== LOC100790275 (AB hydrolase-1 domain-containing protein) in Glycine max ==

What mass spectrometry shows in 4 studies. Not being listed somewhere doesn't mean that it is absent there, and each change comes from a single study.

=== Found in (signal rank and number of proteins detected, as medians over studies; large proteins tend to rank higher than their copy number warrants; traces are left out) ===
* alternative protein food [#1000 of 4300 (1 study)]
* root [#1400 of 5500 (1 study)]
* leaf [#1800 of 7200 (1 study)]
* radicle [#1600 of 3100 (1 study)]